## FLCN, Folliculin in Homo sapiens

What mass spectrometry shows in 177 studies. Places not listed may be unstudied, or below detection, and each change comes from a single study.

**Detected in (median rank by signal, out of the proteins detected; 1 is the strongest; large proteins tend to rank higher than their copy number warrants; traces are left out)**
  A549-ACE2 cells; no. 1500 of 5700 (1 study)
  bone marrow reticulocytes; no. 880 of 1700 (1 study)
  A549-ACE2 cells (Homo sapiens with Severe acute respiratory syndrome-related coronavirus); no. 1700 of 5700 (1 study)
  A549-ACE2 cells (Homo sapiens with Severe acute respiratory syndrome coronavirus 2); no. 1900 of 5700 (1 study)
  iPSC-derived macrophages; no. 2500 of 9100 (1 study)
  lung microvascular endothelial cells; no. 2300 of 4600 (1 study)
  induced neurons; no. 3400 of 8700 (2 studies, 2800 to 3900)
  iPSC-derived midbrain progenitor cells; no. 3000 of 6700 (1 study)
  glioblastoma cells; no. 3200 of 6900 (2 studies, 2100 to 4200)
  LM2 cells; no. 3400 of 7400 (1 study)
  T24 cells; no. 3000 of 5700 (1 study)
  iPSC-derived neurons; no. 3600 of 8100 (3 studies, 3400 to 5100)
  iPSC-derived retinal pigment epithelium; no. 3500 of 7600 (1 study)
  JJN-3 cells; no. 3800 of 8400 (1 study)
  retinal pigment epithelium; no. 3600 of 7100 (1 study)
  monocyte-derived macrophages; no. 3300 of 5800 (2 studies, 2600 to 3900)
  BT-549 cells; no. 3700 of 7500 (1 study)
  Merkel cell carcinoma xenograft tumor (Homo sapiens with Mus musculus); no. 4600 of 11000 (1 study)
  HMC3 cells; no. 4000 of 8200 (1 study)
  HUVEC-CS cells; no. 3500 of 5900 (1 study)
  SK-MEL-239 cells; no. 3100 of 4700 (1 study)
  Caco-2 cells; no. 3600 of 6000 (2 studies, 3200 to 4000)
  HCT116 cells; no. 4600 of 9700 (2 studies, 3800 to 5400)
  HCCLM3 cells; no. 3700 of 5800 (1 study)
  293T cells (Homo sapiens with Severe acute respiratory syndrome coronavirus 2); no. 4200 of 7600 (1 study)
  foreskin fibroblasts; no. 4100 of 7200 (1 study)
  293T cells; no. 4200 of 7600 (1 study)
  2-cell embryo; no. 3800 of 6100 (1 study)
  liver sinusoidal endothelial cells; no. 4000 of 6800 (1 study)
  PANC-1 cells; no. 4500 of 8500 (2 studies, 4400 to 4600)
  MIA PaCa-2 cells; no. 4300 of 7800 (2 studies, 4000 to 4600)
  Hs 578T cells; no. 3600 of 5500 (1 study)
  cultured breast cell line; no. 4100 of 6900 (1 study)
  Huh7 cells (Homo sapiens with Severe acute respiratory syndrome coronavirus 2); no. 4300 of 7600 (1 study)
  A549 cells; no. 4300 of 7700 (6 studies, 3600 to 6400)
  dermal microvascular endothelial cells; no. 4000 of 6500 (1 study)
  blood neutrophils; no. 3500 of 5000 (1 study)
  NALM-6 cells; no. 4500 of 8100 (1 study)
  NCI-H929 cells; no. 4600 of 8500 (1 study)
  dermal fibroblasts; no. 4000 of 6400 (3 studies, 3600 to 4100)
  prefrontal cortex; no. 4700 of 8500 (1 study)
  iPSC-derived myoblasts; no. 3800 of 5700 (1 study)
  osteoblasts; no. 4300 of 7100 (1 study)
  HEK293T cells; no. 4600 of 8300 (6 studies, 3900 to 5900)
  MDA-MB-231 cells; no. 4300 of 7100 (8 studies, middle half 4100 to 5100)
  U251 cells; no. 3800 of 5400 (1 study)
  1BR3-hTERT cells; no. 4400 of 7400 (1 study)
  RKO cells; no. 4000 of 5900 (1 study)
  Huh7 cells (Homo sapiens with MERS coronavirus); no. 4300 of 6900 (1 study)
  lymphoma cell lines; no. 4900 of 9100 (1 study)
  MCF-7 cells; no. 4600 of 7900 (8 studies, middle half 3900 to 4900)
  valve interstitial cells; no. 4500 of 7600 (1 study)
  iPSC-derived dopaminergic neurons; no. 4900 of 8800 (1 study)
  K562 cells; no. 4500 of 7500 (4 studies, 4000 to 5300)
  OCI-Ly1 cells; no. 4700 of 7900 (1 study)
  1321N1 cells; no. 5500 of 11000 (1 study)
  MDA-MB-468 cells; no. 5500 of 11000 (1 study)
  soleus muscle; no. 4000 of 5800 (1 study)
  HFFF-TERT fibroblasts (Homo sapiens with human cytomegalovirus); no. 4000 of 5800 (1 study)
  MM.1S cells; no. 4600 of 7600 (2 studies, 4300 to 5000)
  jejunal enterocytes; no. 4200 of 6200 (1 study)
  HEK293 cells; no. 4800 of 8200 (11 studies, middle half 4400 to 5600)
  LS180 cells; no. 5600 of 11000 (1 study)
  Huh7 cells (Homo sapiens with SARS coronavirus); no. 4300 of 6500 (1 study)
  induced pluripotent stem cells; no. 4700 of 7900 (8 studies, middle half 4400 to 5100)
  melanoma cells; no. 4600 of 7400 (1 study)
  embryoid bodies; no. 4500 of 7200 (1 study)
  SaOS-2 cells; no. 4500 of 7000 (1 study)
  AML cells; no. 4300 of 6300 (2 studies, 4100 to 4500)
  neural progenitor cells; no. 4700 of 7500 (2 studies, 4100 to 5300)
  U2OS cells; no. 4800 of 7700 (6 studies, 3500 to 5300)
  kidney tubular epithelial cells; no. 5200 of 9200 (1 study)
  LPS141 cells; no. 5000 of 8200 (1 study)
  NCI-H2030 cells; no. 4900 of 7900 (1 study)
  HepG2 cells; no. 5000 of 8200 (1 study)
  embryonic stem cells; no. 5300 of 9300 (2 studies, 5200 to 5500)
  hepatic stellate cells; no. 4500 of 6400 (1 study)
  WM239A cells; no. 4700 of 7200 (1 study)
  iPSC-derived cardiomyocytes; no. 5900 of 11000 (1 study)
  Huh7 cells; no. 5000 of 7900 (6 studies, 4100 to 5600)
  cholangiocytes; no. 4900 of 7500 (1 study)
  TT cells; no. 5100 of 8100 (1 study)
  microglia; no. 4800 of 7200 (1 study)
  HT-1080 cells; no. 5200 of 8200 (1 study)
  Flp-In 293 cells; no. 5000 of 7700 (1 study)
  KBM-7 cells; no. 5000 of 7500 (1 study)
  NCI-H1975 cells; no. 5100 of 7900 (1 study)
  mesangial cells; no. 4800 of 6800 (1 study)
  OPM-2 cells; no. 5200 of 8100 (1 study)
  LNCaP cells; no. 5400 of 8800 (1 study)
  Jurkat cells; no. 5400 of 8400 (2 studies, 4400 to 6300)
  placenta barrier model; no. 4900 of 7000 (1 study)
  NCI-H660 cells; no. 5700 of 9500 (1 study)
  A-498 cells; no. 5000 of 7400 (1 study)
  lung; no. 5900 of 9800 (2 studies, 4900 to 6800)
  HAP1 cells; no. 5300 of 8100 (2 studies, 4800 to 5900)
  fibroblasts; no. 5200 of 7600 (1 study)
  medulloblastoma; no. 5400 of 8200 (1 study)
  GAMG cells; no. 5100 of 7400 (1 study)
  medulloblastoma tumor; no. 5500 of 8300 (1 study)
  mesenchymal stem cells; no. 5200 of 7500 (1 study)
  iPSC-derived neural cells; no. 5600 of 8300 (1 study)
  SK-MEL-28 cells; no. 6400 of 11000 (1 study)
  MV4-11 cells; no. 5700 of 8400 (2 studies, 5000 to 6300)
  LP-1 cells; no. 5600 of 8100 (1 study)
  PC-3 cells; no. 5900 of 9000 (1 study)
  cultured cancer cells; no. 5800 of 8300 (1 study)
  SW1463 cells; no. 5900 of 8600 (1 study)
  cardiac endothelial cells; no. 5800 of 8400 (1 study)
  prostate cancer cells; no. 6600 of 9600 (1 study)

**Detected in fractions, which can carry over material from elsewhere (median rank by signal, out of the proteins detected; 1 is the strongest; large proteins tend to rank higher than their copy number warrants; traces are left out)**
  A549 cells, late endosomes (Homo sapiens with Influenza A virus); no. 2100 of 7200 (1 study)

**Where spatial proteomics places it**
  cytosol; U2OS cells, HEK293 cells, iNeurons
  cytosol, including cytoskeleton; NCI-H322 cells, U251 cells

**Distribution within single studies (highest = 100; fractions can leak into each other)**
  BT-549 cells 100, LCC2 cells 76, MCF7 cells 76, HCC1187 cells 71, down to HCC1569 cells 43
  HCC1419 cells 100, MDA-MB-157 cells 70, MCF7 cells 58, BT-20 cells 52, down to HCC38 cells 40
  BT-549 cells 100, MDA-MB-231 cells 81, SUM185PE cells 68, MDA-MB-453 cells 64, down to HCC1937 cells 44
  induced pluripotent stem cells 100, RKO cells 43, HT-29 cells 39
  COG-LL-355h cells 100, HPB-ALL cells 75, PEER cells 75, NALM-6 cells 74, down to NALL-1 cells 43
  HEK293T cells 100, U2OS cells 94, RPE1 cells 89, HCT116 cells 42
  SNU-182 cells 100, HLF cells 81, HLE cells 81, Hep3B cells 62, down to HepG2 cells 23
  SNU-182 cells 100, HLE cells 81, HLF cells 81, Hep3B cells 62, down to SNU-387 cells 23
  bone marrow reticulocytes 100, reticulocytes 20
  fractions of MDA-MB-231 cells: small extracellular vesicles 100, blebbisomes 36, motile vesicles 23, large extracellular vesicles 10

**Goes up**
  human bone marrow reticulocytes vs human circulating reticulocytes isolated from peripheral blood; bone marrow (immature) reticulocytes vs circulating reticulocytes: 4.8x (n=4)
  cultured human cells (FamC set); Torin plus ATR inhibitor vs Torin alone: 1.9x (n=4)
  cultured human cells (FamB set); Torin plus ATR inhibitor vs Torin alone: 1.6x (n=4)
  human HEK293 cells; AOX expression in COX6B1 knockout vs COX6B1 knockout: 1.5x (n=3)
  human HT-1080 fibrosarcoma cells; elesclomol with CuCl2 vs vehicle (DMSO): 1.3x (n=3)
  human hiPSC-derived Ngn2-induced neurons vs human hiPSCs; Ngn2-induced neurons (18 days) vs hiPSCs: 2.9x (n=2)
  H9 human embryonic stem cells differentiating into induced neurons by NGN2 induction; day 2 vs day 0 of neuronal differentiation: 1.3x (n=2)
  human iPSC-derived cells carrying doxycycline-inducible NGN2, cultured feeder-free; day 7 of neuronal induction vs undifferentiated iPSCs: 1.8x (n=3)
  human iPSC-derived cells carrying doxycycline-inducible NGN2, cultured feeder-free; day 14 of neuronal induction vs undifferentiated iPSCs: 1.8x (n=3)
  human jejunal enteroids derived from adult stem cells; apical-out suspension culture vs Matrigel culture, both in differentiation medium for 6 days: 2.5x (n=4)
  lysosomes isolated by Lyso-IP from human K562 CRISPRi cells (total lysosomal extract); MYLIP knockdown vs non-targeting control: 1.8x (n=3)
  human MDA-MB-468 breast cancer cells; CD44 siRNA knockdown vs control: 1.5x (n=3)
  human ReNcell neural stem cells differentiated into neurons; day 8 vs day 0 of neuronal induction, 3D culture: 1.3x (n=2)
  human ReNcell neural stem cells differentiated into neurons; day 18 vs day 0 of neuronal induction, 3D culture: 1.6x (n=2)
  primary human retinal endothelial cells; miR-143 mimic vs scrambled control miRNA: 1.6x (n=4)
  human SH-SY5Y neuroblastoma cells; differentiation for 10 days vs undifferentiated, wild type: 1.6x (n=3)

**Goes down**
  human A549-ACE2 cells; DZNep vs vehicle, mock-infected: 1.6x (n=4)
  human clear cell renal cell carcinoma (ccRCC) cell line cells; STBD1 siRNA knockdown vs control siRNA: 1.7x (n=3)
  10-week cortical organoids differentiated from human induced pluripotent stem cells vs human induced pluripotent stem cells (UCLiOO017-A-1 line); cortical organoids (IDMA medium) vs undifferentiated iPSCs: 1.9x (n=3)
  human HEK293 cells; BI03058451 (1 µM, 24 h) vs DMSO: 1.5x (n=3)
  human HEK293 cells; CC-885 (1 µM, 24 h) vs DMSO: 1.5x (n=3)
  human HEK cells with inducible His-tagged SPG7; doxycycline-induced SPG7 E409Q vs uninduced (DMSO): 1.8x (n=5)
  human induced pluripotent stem cells 201B7 vs human dermal fibroblasts HDF1388 in culture; iPSC 201B7 vs parental dermal fibroblasts: 1.7x (n=3)
  human Ff-I01 iPSCs differentiated into hepatocyte-like cells in 2D culture; day 7 of differentiation vs day 0 iPSCs: 1.6x (n=3)
  human Ff-I01 iPSCs differentiated into hepatocyte-like cells in 2D culture; day 11 of differentiation vs day 0 iPSCs: 1.8x (n=3)
  human Ff-I01 iPSCs differentiated into hepatocyte-like cells in 2D culture; day 17 of differentiation vs day 0 iPSCs: 2.1x (n=2)
  human K029A melanoma cells; pitavastatin (24 h) vs DMSO, in BRAF-inhibitor resistant cells: 1.3x (n=3)
  human K029A melanoma cells; chronic BRAF-inhibitor resistant vs parental, both DMSO-treated: 1.3x (n=3)
  NP-40-soluble proteins of human K562 cells; heat shock (0 h recovery) vs mock shock: 1.3x (n=3)
  human LNCaP prostate cancer cells vs human RWPE-1 benign prostate epithelial cells; LNCaP prostate cancer cells vs benign RWPE-1 cells, both in MEM: quantified only in RWPE-1 MEM (n=3)
  human LNCaP cells; compound T (48 h) vs DMSO: 2.4x (n=3)
  IL-2 expanded human MAIT cells isolated from blood and cultured; stimulation (anti-CD3/CD28, IL-12, IL-18, 18 h) vs IL-2 only: 1.6x (n=4)
  human MiaPaCa-2 pancreatic cancer cells; WEHI-092 (10 µM, 24 h) vs DMSO: 2.9x (n=5)
  human MM.1S multiple myeloma cells; E14 (1 µM, 18 h) vs DMSO: 2x (n=4)
  in vitro polarized macrophages derived from blood monocytes of healthy donors; M1 polarization (LPS + IFN-gamma) vs M2 polarization (IL-4 + IL-13): 2.3x (n=3)
  human PC3 cells; compound T (48 h) vs DMSO: 1.7x (n=3)
  human SW1222 colorectal cancer cells; acidic pH 6.4 vs pH 7.4, both in hypoxia: 1.6x (n=3)
  in vitro stimulated primary human T cells; chronic vs acute stimulation at day 6: 2.3x (n=3)
  in vitro stimulated primary human T cells; chronic vs acute stimulation at day 8: 2.8x (n=3)
  human U1 promonocytic cells latently infected with HIV-1; DON plus prostratin vs untreated: 1.3x (n=3)

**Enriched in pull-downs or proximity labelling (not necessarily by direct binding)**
  anti-FLAG pull-downs from human BT-16 atypical teratoid rhabdoid tumor cells; 3xFLAG-AMBRA1 pull-down vs 3xFLAG alone, both with pevonedistat: 2.2x (n=5)
  anti-GFP immunoprecipitates from FLCN knockout human Elf1 embryonic stem cells carrying doxycycline-inducible FLCN-GFP; FLCN-GFP pull-down (dox) vs no-dox control, naive state: 170000x (n=2, technical repeats)
  affinity pull-downs from human HEK293 cells; FNIP2 pull-down vs empty vector: 140x (n=3)
  streptavidin pull-downs of biotinylated proteins from human Flp-In T-REx 293 cells expressing TurboID fusions; TurboID-TMEM192 vs cytosolic TurboID-NES, both after starvation and replenishment: quantified only in TMEM192 replenished (n=3)
  anti-GFP pull-downs from human MCF-7 cells expressing doxycycline-induced GFP-tagged proteins; GFP-GABARAP pull-down vs GFP-3xFLAG alone: quantified only in GABARAP (n=4)

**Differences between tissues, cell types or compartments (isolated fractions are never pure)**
  Homo sapiens A549 cells; late vs early endosomes, infected without amphotericin B: 2.9x higher (n=3)
  Homo sapiens CD4+ T cells; nucleus vs cytosol, resting cells: 2.7x lower (n=3)
  Homo sapiens CD4+ T cells; membrane/organelle fraction vs cytosol, resting cells: 1.8x lower (n=3)
  Homo sapiens; HLE cells vs PH5CH hepatocytes: 2x higher (n=3)
  Homo sapiens; HT-29 cells vs iPSCs: 2.4x lower (n=3)
  extracellular vesicles from human MDA-MB-231 breast cancer cells; MoVes vs small EVs: 4x lower (n=3)
  Homo sapiens; RKO cells vs iPSCs: 2.3x lower (n=3)

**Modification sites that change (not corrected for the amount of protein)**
  S302 phosphorylation (Q8NFG4): human HMEC-1 microvascular endothelial cells; calcium ionophore-derived EVs (30 min) vs PBS: 1.6x lower (n=3)
  S571 phosphorylation (Q8NFG4): human HCT116 cells; Salmonella infection for 2 h vs 30 min: 1.9x lower (n=3)
  S62 phosphorylation (Q8NFG4): human 59M ovarian cancer cells; CT45 siRNA vs control siRNA, untreated: 1.6x lower (n=4)
  S62 phosphorylation (Q8NFG4): human retinal pigment epithelial cells; okadaic acid vs untreated: 1.6x lower (n=3)
  S71 phosphorylation (Q8NFG4): human foreskin fibroblast HFF-1 cells; monkeypox virus infection (24 h) vs mock: quantified only in mock 24 h (n=5)
  S73 phosphorylation (Q8NFG4): human OVCAR5 ovarian cancer cells; cisplatin for 24 h vs untreated, V5 control cells: 2.3x higher (n=4)
  S73 phosphorylation (Q8NFG4): human OVCAR5 ovarian cancer cells; cisplatin for 24 h vs untreated, V5-CT45 cells: 2.6x higher (n=4)
  S73 phosphorylation (Q8NFG4): human retinal pigment epithelial cells; USP7 inhibitor (2 h) vs untreated: 1.5x lower (n=3)
  S73 phosphorylation (Q8NFG4): human retinal pigment epithelial cells; okadaic acid vs untreated: 1.5x lower (n=3)